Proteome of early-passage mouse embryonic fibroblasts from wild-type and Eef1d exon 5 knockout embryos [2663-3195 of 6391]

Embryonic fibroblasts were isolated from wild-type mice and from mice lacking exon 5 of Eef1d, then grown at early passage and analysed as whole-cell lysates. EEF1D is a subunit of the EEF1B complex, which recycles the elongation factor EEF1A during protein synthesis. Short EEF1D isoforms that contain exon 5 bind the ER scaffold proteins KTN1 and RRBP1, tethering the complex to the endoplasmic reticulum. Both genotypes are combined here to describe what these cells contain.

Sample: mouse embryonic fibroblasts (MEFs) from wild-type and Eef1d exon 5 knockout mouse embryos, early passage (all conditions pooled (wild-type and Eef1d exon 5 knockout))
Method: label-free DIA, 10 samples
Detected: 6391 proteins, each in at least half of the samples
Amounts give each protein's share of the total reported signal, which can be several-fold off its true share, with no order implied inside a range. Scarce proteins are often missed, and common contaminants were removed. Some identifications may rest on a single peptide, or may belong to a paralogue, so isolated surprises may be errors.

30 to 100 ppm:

| Symbol | Name |
| --- | --- |
| Aaas | Aladin |
| Abcb7 | Iron-sulfur clusters transporter ABCB7, mitochondrial |
| Abcf3 | ATP-binding cassette sub-family F member 3 |
| Abr | Active breakpoint cluster region-related protein |
| Acot13 | Acyl-coenzyme A thioesterase 13 |
| Acox1 | Peroxisomal acyl-coenzyme A oxidase 1 |
| Acsl1 | Long-chain-fatty-acid--CoA ligase 1 |
| Acsl5 | Long-chain-fatty-acid--CoA ligase 5 |
| Acta2 | Actin, aortic smooth muscle |
| Actg2 | Actin, gamma-enteric smooth muscle |
| Acy1 | Aminoacylase-1 |
| Acyp1 | Acylphosphatase-1 |
| Adprm | Manganese-dependent ADP-ribose/CDP-alcohol diphosphatase |
| Adprs | ADP-ribosylhydrolase ARH3 |
| Adrm1 | Proteasomal ubiquitin receptor ADRM1 |
| Ahcyl1 | S-adenosylhomocysteine hydrolase-like protein 1 |
| Ak3 | GTP:AMP phosphotransferase AK3, mitochondrial |
| Akr1b8 | Aldose reductase-related protein 2 |
| Aldh3a2 | Aldehyde dehydrogenase family 3 member A2 |
| Alg2 | Alpha-1,3/1,6-mannosyltransferase ALG2 |
| Amacr | Alpha-methylacyl-CoA racemase |
| Amdhd2 | N-acetylglucosamine-6-phosphate deacetylase |
| Anapc7 | Anaphase-promoting complex subunit 7 |
| Ankrd46 | Ankyrin repeat domain-containing protein 46 |
| Ankrd52 | Serine/threonine-protein phosphatase 6 regulatory ankyrin repeat subunit C |
| Ap1m1 | AP-1 complex subunit mu-1 |
| Ap3m1 | AP-3 complex subunit mu-1 |
| Apeh | Acylamino-acid-releasing enzyme |
| Aph1a | Gamma-secretase subunit APH-1A |
| Aqp1 | Aquaporin-1 |
| Aqr | RNA helicase aquarius |
| Arhgap35 | Rho GTPase-activating protein 35 |
| Arl6ip1 | ADP-ribosylation factor-like protein 6-interacting protein 1 |
| Armc6 | Armadillo repeat-containing protein 6 |
| Armcx3 | Armadillo repeat-containing X-linked protein 3 |
| Arnt | Aryl hydrocarbon receptor nuclear translocator |
| Ascc1 | Activating signal cointegrator 1 complex subunit 1 |
| Ascc3 | Activating signal cointegrator 1 complex subunit 3 |
| Ash2l | Set1/Ash2 histone methyltransferase complex subunit ASH2 |
| Atg7 | Ubiquitin-like modifier-activating enzyme ATG7 |
| Atl2 | Atlastin-2 |
| Atox1 | Copper transport protein ATOX1 |
| Atp1b3 | Sodium/potassium-transporting ATPase subunit beta-3 |
| Atrn | Attractin |
| Aup1 | Lipid droplet-regulating VLDL assembly factor AUP1 |
| Aurkb | Aurora kinase B |
| B4galt1 | Beta-1,4-galactosyltransferase 1 |
| Bcl10 | B-cell lymphoma/leukemia 10 |
| Bcr | Breakpoint cluster region protein |
| Bdh1 | D-beta-hydroxybutyrate dehydrogenase, mitochondrial |
| Bles03 | UPF0696 protein C11orf68 homolog |
| Bnip2 | BCL2/adenovirus E1B 19 kDa protein-interacting protein 2 |
| Brcc3 | Lys-63-specific deubiquitinase BRCC36 |
| Brd4 | Bromodomain-containing protein 4 |
| Camk1 | Calcium/calmodulin-dependent protein kinase type 1 |
| Camk1d | Calcium/calmodulin-dependent protein kinase type 1D |
| Camkk2 | Calcium/calmodulin-dependent protein kinase kinase 2 |
| Cap2 | Adenylyl cyclase-associated protein 2 |
| Cc2d1a | Coiled-coil and C2 domain-containing protein 1A |
| Cc2d1b | Coiled-coil and C2 domain-containing protein 1B |
| Ccdc50 | Coiled-coil domain-containing protein 50 |
| Ccnb1 | G2/mitotic-specific cyclin-B1 |
| Cd248 | Endosialin |
| Cd2ap | CD2-associated protein |
| Cd47 | Leukocyte surface antigen CD47 |
| Cdc27 | Cell division cycle protein 27 homolog |
| Cdc40 | Pre-mRNA-processing factor 17 |
| Cdk5 | Cyclin-dependent kinase 5 |
| Cdk6 | Cyclin-dependent kinase 6 |
| Cdkal1 | Threonylcarbamoyladenosine tRNA methylthiotransferase |
| Cep170b | Centrosomal protein of 170 kDa protein B |
| Cert1 | Ceramide transfer protein |
| Cfap20 | Cilia- and flagella-associated protein 20 |
| Cfap36 | Cilia- and flagella-associated protein 36 |
| Cgref1 | Cell growth regulator with EF hand domain protein 1 |
| Chaf1a | Chromatin assembly factor 1 subunit A |
| Chpf | Chondroitin sulfate synthase 2 |
| Clasp2 | CLIP-associating protein 2 |
| Cmas | N-acylneuraminate cytidylyltransferase |
| Cnot7 | CCR4-NOT transcription complex subunit 7 |
| Coa7 | Cytochrome c oxidase assembly factor 7 |
| Coasy | Bifunctional coenzyme A synthase |
| Cog6 | Conserved oligomeric Golgi complex subunit 6 |
| Cog8 | Conserved oligomeric Golgi complex subunit 8 |
| Col4a2 | Collagen alpha-2(IV) chain |
| Col8a1 | Collagen alpha-1(VIII) chain |
| Commd7 | COMM domain-containing protein 7 |
| Copg2 | Coatomer subunit gamma-2 |
| Coq4 | Ubiquinone biosynthesis protein COQ4 homolog, mitochondrial |
| Cox20 | Cytochrome c oxidase assembly protein COX20, mitochondrial |
| Cox5a | Cytochrome c oxidase subunit 5A, mitochondrial |
| Cox7a2 | Cytochrome c oxidase subunit 7A2, mitochondrial |
| Cox7a2l |  |
| Cpe | Carboxypeptidase E |
| Crabp2 | Cellular retinoic acid-binding protein 2 |
| Csnk2b | Casein kinase II subunit beta |
| Cstf1 | Cleavage stimulation factor subunit 1 |
| Ctdnep1 | CTD nuclear envelope phosphatase 1 |
| Ctnna2 | Catenin alpha-2 |
| Cuta | Protein CutA |
| Cwc15 | Spliceosome-associated protein CWC15 homolog |
| Cwc27 | Spliceosome-associated protein CWC27 homolog |
| Cwf19l1 | CWF19-like protein 1 |
| Cyp1b1 | Cytochrome P450 1B1 |
| Dcaf8 | DDB1- and CUL4-associated factor 8 |
| Dcp1a | mRNA-decapping enzyme 1A |
| Dctn5 | Dynactin subunit 5 |
| Dctpp1 | dCTP pyrophosphatase 1 |
| Ddhd2 | Triacylglycerol hydrolase DDHD2 |
| Ddx41 | Probable ATP-dependent RNA helicase DDX41 |
| Ddx50 | ATP-dependent RNA helicase DDX50 |
| Dhcr7 | 7-dehydrocholesterol reductase |
| Dhfr | Dihydrofolate reductase |
| Dhodh | Dihydroorotate dehydrogenase (quinone), mitochondrial |
| Dhrs4 | Dehydrogenase/reductase SDR family member 4 |
| Dhrs7b | Dehydrogenase/reductase SDR family member 7B |
| Dhx33 | ATP-dependent RNA helicase DHX33 |
| Diaph1 | Protein diaphanous homolog 1 |
| Dlgap4 | Disks large-associated protein 4 |
| Dnajb12 | DnaJ homolog subfamily B member 12 |
| Dpf2 | Zinc finger protein ubi-d4 |
| Dpp9 | Dipeptidyl peptidase 9 |
| Dync1i2 | Cytoplasmic dynein 1 intermediate chain 2 |
| Echdc1 | Ethylmalonyl-CoA decarboxylase |
| Eci2 | Enoyl-CoA delta isomerase 2 |
| EEF1AKNMT |  |
| Eef2k | Eukaryotic elongation factor 2 kinase |
| Eefsec | Selenocysteine-specific elongation factor |
| Ehbp1l1 | EH domain-binding protein 1-like protein 1 |
| Ei24 | Etoposide-induced protein 2.4 |
| Eif2b4 | Translation initiation factor eIF2B subunit delta |
| Eif4a2 | Eukaryotic initiation factor 4A-II |
| Eif4g3 | Eukaryotic translation initiation factor 4 gamma 3 |
| Elmo2 | Engulfment and cell motility protein 2 |
| Eogt | EGF domain-specific O-linked N-acetylglucosamine transferase |
| Eps15 | Epidermal growth factor receptor substrate 15 |
| Erap1 | Endoplasmic reticulum aminopeptidase 1 |
| Erc1 | ELKS/Rab6-interacting/CAST family member 1 |
| Erlin1 | Erlin-1 |
| Ermp1 | Endoplasmic reticulum metallopeptidase 1 |
| Esf1 | ESF1 homolog |
| Exoc7 | Exocyst complex component 7 |
| Exoc8 | Exocyst complex component 8 |
| Fabp3 | Fatty acid-binding protein, heart |
| Fads3 | Fatty acid desaturase 3 |
| Fam114a2 | Protein FAM114A2 |
| Fam162a | Protein FAM162A |
| Fam177a1 | Protein FAM177A1 |
| Fam3a | Protein FAM3A |
| Fam91a1 | Protein FAM91A1 |
| Fbxo6 | F-box only protein 6 |
| Fcho2 | F-BAR domain only protein 2 |
| Fech | Ferrochelatase, mitochondrial |
| Fhod1 | FH1/FH2 domain-containing protein 1 |
| Fmnl3 | Formin-like protein 3 |
| Fntb | Protein farnesyltransferase subunit beta |
| Fyco1 | FYVE and coiled-coil domain-containing protein 1 |
| Gabpa | GA-binding protein alpha chain |
| Galk2 | N-acetylgalactosamine kinase |
| Galm | Galactose mutarotase |
| Galnt1 | Polypeptide N-acetylgalactosaminyltransferase 1 |
| Gap43 | Neuromodulin |
| Gatad2a | Transcriptional repressor p66 alpha |
| Gatd3a |  |
| Gcat | 2-amino-3-ketobutyrate coenzyme A ligase, mitochondrial |
| Gipc1 | PDZ domain-containing protein GIPC1 |
| Gltp | Glycolipid transfer protein |
| Gna13 | Guanine nucleotide-binding protein subunit alpha-13 |
| Gnai3 | Guanine nucleotide-binding protein G(i) subunit alpha-3 |
| Gnl2 | Nucleolar GTP-binding protein 2 |
| Gnpnat1 | Glucosamine 6-phosphate N-acetyltransferase |
| Golga3 | Golgin subfamily A member 3 |
| Golt1b | Vesicle transport protein GOT1B |
| Gorasp2 | Golgi reassembly-stacking protein 2 |
| Gpkow | G-patch domain and KOW motifs-containing protein |
| Gpn1 | GPN-loop GTPase 1 |
| Gprc5a | Retinoic acid-induced protein 3 |
| Grk2 | Beta-adrenergic receptor kinase 1 |
| Grwd1 | Glutamate-rich WD repeat-containing protein 1 |
| Gsdmd | Gasdermin-D |
| Gsk3a | Glycogen synthase kinase-3 alpha |
| Gss | Glutathione synthetase |
| Gtf2e2 | General transcription factor IIE subunit 2 |
| Gtf2f1 | General transcription factor IIF subunit 1 |
| Gtf3c5 | General transcription factor 3C polypeptide 5 |
| Gtse1 | G2 and S phase-expressed protein 1 |
| Guk1 | Guanylate kinase |
| Gulp1 | PTB domain-containing engulfment adapter protein 1 |
| Hacd3 | Very-long-chain (3R)-3-hydroxyacyl-CoA dehydratase 3 |
| Haus3 | HAUS augmin-like complex subunit 3 |
| Hdac7 | Histone deacetylase 7 |
| Helb | DNA helicase B |
| Hexa | Beta-hexosaminidase subunit alpha |
| Hgfac | Hepatocyte growth factor activator serine protease |
| Hip1 | Huntingtin-interacting protein 1 |
| Hmox2 | Heme oxygenase 2 |
| Hpf1 | Histone PARylation factor 1 |
| Ifrd1 | Interferon-related developmental regulator 1 |
| Igfbp5 | Insulin-like growth factor-binding protein 5 |
| Inf2 | Inverted formin-2 |
| Ints1 | Integrator complex subunit 1 |
| IntS13 | Integrator complex subunit 13 |
| Ints4 | Integrator complex subunit 4 |
| Isyna1 | Inositol-3-phosphate synthase 1 |
| Itch | E3 ubiquitin-protein ligase Itchy |
| Itga1 | Integrin alpha-1 |
| Itgb5 | Integrin beta-5 |
| Itm2c | Integral membrane protein 2C |
| Itpr3 | Inositol 1,4,5-trisphosphate-gated calcium channel ITPR3 |
| Kdsr | 3-ketodihydrosphingosine reductase |
| Khdrbs3 | KH domain-containing, RNA-binding, signal transduction-associated protein 3 |
| Kiaa1671 | Uncharacterized protein KIAA1671 |
| Kif1c | Kinesin-like protein KIF1C |
| Kif2c | Kinesin-like protein KIF2C |
| Kif3a | Kinesin-like protein KIF3A |
| Kifc1 | Kinesin-like protein KIFC1 |
| Kirrel1 | Kin of IRRE-like protein 1 |
| Kpna1 | Importin subunit alpha-5 |
| Krtcap2 | Dolichyl-diphosphooligosaccharide--protein glycosyltransferase subunit KCP2 |
| Lamp2 | Lysosome-associated membrane glycoprotein 2 |
| Lancl1 | Glutathione S-transferase LANCL1 |
| Larp4b | La-related protein 4B |
| Ldah | Lipid droplet-associated hydrolase |
| Lgmn | Legumain |
| Lipa | Lysosomal acid lipase/cholesteryl ester hydrolase |
| Lmf1 | Lipase maturation factor 1 |
| Lnpk | Endoplasmic reticulum junction formation protein lunapark |
| Lrch2 | Leucine-rich repeat and calponin homology domain-containing protein 2 |
| Lrrc8c | Volume-regulated anion channel subunit LRRC8C |
| Lrrfip2 | Leucine-rich repeat flightless-interacting protein 2 |
| Lsg1 | Large subunit GTPase 1 homolog |
| Lsm14b | Protein LSM14 homolog B |
| Lum | Lumican |
| Lzic | Protein LZIC |
| Man1a2 | Mannosyl-oligosaccharide 1,2-alpha-mannosidase IB |
| Man2b2 | Epididymis-specific alpha-mannosidase |
| Map2k3 | Dual specificity mitogen-activated protein kinase kinase 3 |
| Map4k5 | Mitogen-activated protein kinase kinase kinase kinase 5 |
| Mapk9 | Mitogen-activated protein kinase 9 |
| Mapre2 | Microtubule-associated protein RP/EB family member 2 |
| Mark2 | Serine/threonine-protein kinase MARK2 |
| Mark3 | MAP/microtubule affinity-regulating kinase 3 |
| Mcat | Malonyl-CoA-acyl carrier protein transacylase, mitochondrial |
| Mdc1 | Mediator of DNA damage checkpoint protein 1 |
| Mdp1 | Magnesium-dependent phosphatase 1 |
| Med1 | Mediator of RNA polymerase II transcription subunit 1 |
| Med17 | Mediator of RNA polymerase II transcription subunit 17 |
| Med19 | Mediator of RNA polymerase II transcription subunit 19 |
| Mff | Mitochondrial fission factor |
| Mgmt | Methylated-DNA--protein-cysteine methyltransferase |
| Mical2 | [F-actin]-monooxygenase MICAL2 |
| Micos13 | MICOS complex subunit MIC13 |
| Mien1 | Migration and invasion enhancer 1 |
| Mipep | Mitochondrial intermediate peptidase |
| Mlf2 | Myeloid leukemia factor 2 |
| Mme | Neprilysin |
| Mmut | Methylmalonyl-CoA mutase, mitochondrial |
| Mnda |  |
| Mob4 | MOB-like protein phocein |
| Mon2 | Protein MON2 homolog |
| Morf4l2 | Mortality factor 4-like protein 2 |
| Mospd2 | Motile sperm domain-containing protein 2 |
| Mphosph10 | U3 small nucleolar ribonucleoprotein protein MPP10 |
| Mpp6 |  |
| Mre11 | Double-strand break repair protein MRE11 |
| Mrpl1 | Large ribosomal subunit protein uL1m |
| Mrpl22 | Large ribosomal subunit protein uL22m |
| Mrpl28 | Large ribosomal subunit protein bL28m |
| Mrpl40 | Large ribosomal subunit protein mL40 |
| Mrps24 | Small ribosomal subunit protein uS3m |
| Mrps7 | Small ribosomal subunit protein uS7m |
| Mrps9 | Small ribosomal subunit protein uS9m |
| Msi2 | RNA-binding protein Musashi homolog 2 |
| Mtnd1 | NADH-ubiquinone oxidoreductase chain 1 |
| Mtx2 | Metaxin-2 |
| Myo1d | Unconventional myosin-Id |
| Myo5a | Unconventional myosin-Va |
| Naa30 | N-alpha-acetyltransferase 30 |
| Nacc1 | Nucleus accumbens-associated protein 1 |
| Nceh1 | Neutral cholesterol ester hydrolase 1 |
| Nck1 | SH2/SH3 adapter protein Nck1 |
| Ndc1 | Nucleoporin NDC1 |
| Ndrg1 | Protein NDRG1 |
| Ndrg3 | Protein NDRG3 |
| Ndufa12 | NADH dehydrogenase [ubiquinone] 1 alpha subcomplex subunit 12 |
| Nek9 | Serine/threonine-protein kinase Nek9 |
| Nelfa | Negative elongation factor A |
| Nelfcd | Negative elongation factor D |
| Nfs1 | Cysteine desulfurase |
| Nipsnap3b | Protein NipSnap homolog 3B |
| Nol12 | Nucleolar protein 12 |
| Nol9 | Polynucleotide 5'-hydroxyl-kinase NOL9 |
| Nrp2 | Neuropilin-2 |
| Nt5c3b | 7-methylguanosine phosphate-specific 5'-nucleotidase |
| Nub1 | NEDD8 ultimate buster 1 |
| Nudcd3 | NudC domain-containing protein 3 |
| Nudt16l1 | Tudor-interacting repair regulator protein |
| Nudt2 | Bis(5'-nucleosyl)-tetraphosphatase [asymmetrical] |
| Nvl | Nuclear valosin-containing protein-like |
| Oga | Protein O-GlcNAcase |
| Otud4 | OTU domain-containing protein 4 |
| Otud6b | Deubiquitinase OTUD6B |
| Oxr1 | Oxidation resistance protein 1 |
| Pacs1 | Phosphofurin acidic cluster sorting protein 1 |
| Pafah2 | Platelet-activating factor acetylhydrolase 2, cytoplasmic |
| Papola | Poly(A) polymerase alpha |
| Patl1 | Protein PAT1 homolog 1 |
| Pcbp4 | Poly(rC)-binding protein 4 |
| Pcid2 | PCI domain-containing protein 2 |
| Peak1 | Inactive tyrosine-protein kinase PEAK1 |
| Pex19 | Peroxisomal biogenesis factor 19 |
| Pgpep1 | Pyroglutamyl-peptidase 1 |
| Phlda3 | Pleckstrin homology-like domain family A member 3 |
| Pigu | GPI-anchor transamidase component PIGU |
| Pin1 | Peptidyl-prolyl cis-trans isomerase NIMA-interacting 1 |
| Plgrkt | Plasminogen receptor (KT) |
| Plxna1 | Plexin-A1 |
| Pml | Protein PML |
| Pmm1 | Phosphomannomutase 1 |
| Poglut3 | Protein O-glucosyltransferase 3 |
| Pola2 | DNA polymerase alpha subunit B |
| Poldip3 | Polymerase delta-interacting protein 3 |
| Pole3 | DNA polymerase epsilon subunit 3 |
| Polr1e | DNA-directed RNA polymerase I subunit RPA49 |
| Polr1g | DNA-directed RNA polymerase I subunit RPA34 |
| Polr2g | DNA-directed RNA polymerase II subunit RPB7 |
| Ppa2 | Inorganic pyrophosphatase 2, mitochondrial |
| Ppan | Suppressor of SWI4 1 homolog |
| Ppil3 | Peptidyl-prolyl cis-trans isomerase-like 3 |
| Ppp1r2 | Protein phosphatase inhibitor 2 |
| Ppp1r8 | Nuclear inhibitor of protein phosphatase 1 |
| Ppp2r2d | Serine/threonine-protein phosphatase 2A 55 kDa regulatory subunit B delta isoform |
| Ppp4r1 | Serine/threonine-protein phosphatase 4 regulatory subunit 1 |
| Ppp6r1 | Serine/threonine-protein phosphatase 6 regulatory subunit 1 |
| Prc1 | Protein regulator of cytokinesis 1 |
| Prim2 | DNA primase large subunit |
| Prkag1 | 5'-AMP-activated protein kinase subunit gamma-1 |
| Prkcd | Protein kinase C delta type |
| Prkra | Interferon-inducible double-stranded RNA-dependent protein kinase activator A |
| Prpf39 | Pre-mRNA-processing factor 39 |
| Prpf4b |  |
| Prps2 | Ribose-phosphate pyrophosphokinase 2 |
| Prpsap1 | Phosphoribosyl pyrophosphate synthase-associated protein 1 |
| Prxl2b | Prostamide/prostaglandin F synthase |
| Psmb1 | Proteasome subunit beta type-1 |
| Psme4 | Proteasome activator complex subunit 4 |
| Psmg2 | Proteasome assembly chaperone 2 |
| Ptcd3 | Small ribosomal subunit protein mS39 |
| Pter | N-acetyltaurine hydrolase |
| Ptgs1 | Prostaglandin G/H synthase 1 |
| Ptk2b | Protein-tyrosine kinase 2-beta |
| Pura | Transcriptional activator protein Pur-alpha |
| Qtrt2 | Queuine tRNA-ribosyltransferase accessory subunit 2 |
| Rab28 | Ras-related protein Rab-28 |
| Rab32 | Ras-related protein Rab-32 |
| Rab3gap1 | Rab3 GTPase-activating protein catalytic subunit |
| Rab4b | Ras-related protein Rab-4B |
| Rab5b | Ras-related protein Rab-5B |
| Rab8a | Ras-related protein Rab-8A |
| Rabep2 | Rab GTPase-binding effector protein 2 |
| Rad50 | DNA repair protein RAD50 |
| Ranbp9 | Ran-binding protein 9 |
| Rasa3 | Ras GTPase-activating protein 3 |
| Rbm19 | Probable RNA-binding protein 19 |
| Rbm27 | RNA-binding protein 27 |
| Rbm34 | RNA-binding protein 34 |
| Rbm7 | RNA-binding protein 7 |
| Rbpj | Recombining binding protein suppressor of hairless |
| Rbpms2 | RNA-binding protein with multiple splicing 2 |
| Rcbtb2 | RCC1 and BTB domain-containing protein 2 |
| Rela | Transcription factor p65 |
| Rer1 | Protein RER1 |
| Rfc1 | Replication factor C subunit 1 |
| Rfc3 | Replication factor C subunit 3 |
| Ric8a | Chaperone Ric-8A |
| Ripor1 | Rho family-interacting cell polarization regulator 1 |
| Rnf121 | E3 ubiquitin ligase Rnf121 |
| Rnf181 | E3 ubiquitin-protein ligase RNF181 |
| Rnf2 | E3 ubiquitin-protein ligase RING2 |
| RO60 | RNA-binding protein Ro60 |
| Rpl22l1 | Ribosomal protein eL22-like 1 |
| Rps19bp1 | Active regulator of SIRT1 |
| Rps6kb2 | Ribosomal protein S6 kinase beta-2 |
| Rrp15 | RRP15-like protein |
| Rrp7a | Ribosomal RNA-processing protein 7 homolog A |
| Rrp8 | Ribosomal RNA-processing protein 8 |
| Rtf1 | RNA polymerase-associated protein RTF1 homolog |
| Saal1 | Protein SAAL1 |
| Scarb1 | Scavenger receptor class B member 1 |
| Scyl2 | SCY1-like protein 2 |
| Sdc4 | Syndecan-4 |
| Serinc1 | Serine incorporator 1 |
| Sh3glb2 | Endophilin-B2 |
| Shmt1 | Serine hydroxymethyltransferase, cytosolic |
| Sin3a | Paired amphipathic helix protein Sin3a |
| Sirpa | Tyrosine-protein phosphatase non-receptor type substrate 1 |
| Slain2 | SLAIN motif-containing protein 2 |
| Slc16a3 | Monocarboxylate transporter 4 |
| Slc1a4 | Neutral amino acid transporter A |
| Slc25a13 | Electrogenic aspartate/glutamate antiporter SLC25A13, mitochondrial |
| Slc25a17 | Peroxisomal membrane protein PMP34 |
| Slc25a22 | Mitochondrial glutamate carrier 1 |
| Slc35b1 | Solute carrier family 35 member B1 |
| Slc38a10 | Solute carrier family 38 member 10 |
| Slc7a1 | High affinity cationic amino acid transporter 1 |
| Slc9a3r2 |  |
| Slit2 | Slit homolog 2 protein |
| Slmap | Sarcolemmal membrane-associated protein |
| Sltm | SAFB-like transcription modulator |
| Smap2 | Stromal membrane-associated protein 2 |
| Smarcd2 | SWI/SNF-related matrix-associated actin-dependent regulator of chromatin subfamily D member 2 |
| Smarce1 | SWI/SNF-related matrix-associated actin-dependent regulator of chromatin subfamily E member 1 |
| Smn1 | Survival motor neuron protein |
| Snapin | SNARE-associated protein Snapin |
| Snrpc | U1 small nuclear ribonucleoprotein C |
| Snrpg | Small nuclear ribonucleoprotein G |
| Snta1 | Alpha-1-syntrophin |
| Snx27 | Sorting nexin-27 |
| Snx30 | Sorting nexin-30 |
| Snx6 | Sorting nexin-6 |
| Sorcs2 | VPS10 domain-containing receptor SorCS2 |
| Spast | Spastin |
| Spats2 | Spermatogenesis-associated serine-rich protein 2 |
| Spats2l | SPATS2-like protein |
| Spc24 | Kinetochore protein Spc24 |
| Spryd4 | SPRY domain-containing protein 4 |
| Srbd1 | S1 RNA-binding domain-containing protein 1 |
| Srek1 | Splicing regulatory glutamine/lysine-rich protein 1 |
| Srfbp1 | Serum response factor-binding protein 1 |
| Srgap2 | SLIT-ROBO Rho GTPase-activating protein 2 |
| Srpk2 | SRSF protein kinase 2 |
| Ssu72 | RNA polymerase II subunit A C-terminal domain phosphatase SSU72 |
| Stag1 | Cohesin subunit SA-1 |
| Stat1 | Signal transducer and activator of transcription 1 |
| Stk3 | Serine/threonine-protein kinase 3 |
| Stx7 | Syntaxin-7 |
| Stxbp3 | Syntaxin-binding protein 3 |
| Sulf1 | Extracellular sulfatase Sulf-1 |
| Sun1 | SUN domain-containing protein 1 |
| Sun2 | SUN domain-containing protein 2 |
| Supv3l1 | ATP-dependent RNA helicase SUPV3L1, mitochondrial |
| Surf6 | Surfeit locus protein 6 |
| Svil | Supervillin |
| Synpo | Synaptopodin |
| Szrd1 | SUZ RNA-binding domain-containing |
| Tacc3 | Transforming acidic coiled-coil-containing protein 3 |
| Taok1 | Serine/threonine-protein kinase TAO1 |
| Tbc1d10a | TBC1 domain family member 10A |
| Tbc1d8b | TBC1 domain family member 8B |
| Tbce | Tubulin-specific chaperone E |
| Tbl1x | F-box-like/WD repeat-containing protein TBL1X |
| Tex10 | Testis-expressed protein 10 |
| Tex264 | Testis-expressed protein 264 homolog |
| Tfip11 | Tuftelin-interacting protein 11 |
| Tgfbr3 | Transforming growth factor beta receptor type 3 |
| Thada | tRNA (32-2'-O)-methyltransferase regulator THADA |
| Thbs2 | Thrombospondin-2 |
| Thg1l | Probable tRNA(His) guanylyltransferase |
| Tjp2 | Tight junction protein 2 |
| Tmem258 | Dolichyl-diphosphooligosaccharide--protein glycosyltransferase subunit TMEM258 |
| Tmem63a | Mechanosensitive cation channel TMEM63A |
| Tmem65 | Transmembrane protein 65 |
| Tmem97 | Sigma intracellular receptor 2 |
| Tmx4 | Thioredoxin-related transmembrane protein 4 |
| Toe1 | Target of EGR1 protein 1 |
| Tom1l1 | TOM1-like protein 1 |
| Tom1l2 | TOM1-like protein 2 |
| Tpx2 | Targeting protein for Xklp2 |
| Tradd | Tumor necrosis factor receptor type 1-associated DEATH domain protein |
| Traf2 | TNF receptor-associated factor 2 |
| Tram1 | Translocating chain-associated membrane protein 1 |
| Trappc12 | Trafficking protein particle complex subunit 12 |
| Trappc5 | Trafficking protein particle complex subunit 5 |
| Trim25 | E3 ubiquitin/ISG15 ligase TRIM25 |
| Trim56 | E3 ubiquitin-protein ligase TRIM56 |
| Trio | Triple functional domain protein |
| Trir | Telomerase RNA component interacting RNase |
| Trmt2a | tRNA (uracil-5-)-methyltransferase homolog A |
| Trrap | Transformation/transcription domain-associated protein |
| Tsc22d1 | TSC22 domain family protein 1 |
| Ttc3 | E3 ubiquitin-protein ligase TTC3 |
| Ttc39b | Tetratricopeptide repeat protein 39B |
| Ttc4 | Tetratricopeptide repeat protein 4 |
| Ttpal | Alpha-tocopherol transfer protein-like |
| Tubb3 | Tubulin beta-3 chain |
| Tubb4a | Tubulin beta-4A chain |
| Tubgcp3 | Gamma-tubulin complex component 3 |
| Tulp3 | Tubby-related protein 3 |
| Twf2 | Twinfilin-2 |
| Ubac2 | Ubiquitin-associated domain-containing protein 2 |
| Ube2r2 | Ubiquitin-conjugating enzyme E2 R2 |
| Ubp1 | Upstream-binding protein 1 |
| Ubqln4 | Ubiquilin-4 |
| Ubr7 | Putative E3 ubiquitin-protein ligase UBR7 |
| Ubxn4 | UBX domain-containing protein 4 |
| Uckl1 | Uridine-cytidine kinase-like 1 |
| Ufc1 | Ubiquitin-fold modifier-conjugating enzyme 1 |
| Ufl1 | E3 UFM1-protein ligase 1 |
| Ugcg | Ceramide glucosyltransferase |
| Uhrf2 | E3 ubiquitin-protein ligase UHRF2 |
| Unc5b | Netrin receptor UNC5B |
| Urb1 | Nucleolar pre-ribosomal-associated protein 1 |
| Usp16 | Ubiquitin carboxyl-terminal hydrolase 16 |
| Usp19 | Ubiquitin carboxyl-terminal hydrolase 19 |
| Usp24 | Ubiquitin carboxyl-terminal hydrolase 24 |
| Usp48 | Ubiquitin carboxyl-terminal hydrolase 48 |
| Usp8 | Ubiquitin carboxyl-terminal hydrolase 8 |
| Utp18 | U3 small nucleolar RNA-associated protein 18 homolog |
| Utp4 | U3 small nucleolar RNA-associated protein 4 homolog |
| Vamp7 | Vesicle-associated membrane protein 7 |
| Vkorc1l1 | Vitamin K epoxide reductase complex subunit 1-like protein 1 |
| Vnn1 | Pantetheinase |
| Vps28 | Vacuolar protein sorting-associated protein 28 homolog |
| Vps36 | Vacuolar protein-sorting-associated protein 36 |
| Washc5 | WASH complex subunit 5 |
| Wdhd1 | WD repeat and HMG-box DNA-binding protein 1 |
| Wdr26 | WD repeat-containing protein 26 |
| Wdr4 | tRNA (guanine-N(7)-)-methyltransferase non-catalytic subunit WDR4 |
| Wdr77 | Methylosome protein WDR77 |
| Wfs1 | Wolframin |
| Wipf1 | WAS/WASL-interacting protein family member 1 |
| Wtap | Pre-mRNA-splicing regulator WTAP |
| Wwc2 | Protein WWC2 |
| Xrcc6 | X-ray repair cross-complementing protein 6 |
| Ythdf3 | YTH domain-containing family protein 3 |
| Yy1 | Transcriptional repressor protein YY1 |
| Zadh2 |  |
| Zc3h4 | Zinc finger CCCH domain-containing protein 4 |
| Zcchc24 | Zinc finger CCHC domain-containing protein 24 |
| Zmat2 | Zinc finger matrin-type protein 2 |
| Znf598 | E3 ubiquitin-protein ligase ZNF598 |
| Znf622 | Cytoplasmic 60S subunit biogenesis factor ZNF622 |
| Zzef1 | Zinc finger ZZ-type and EF-hand domain-containing protein 1 |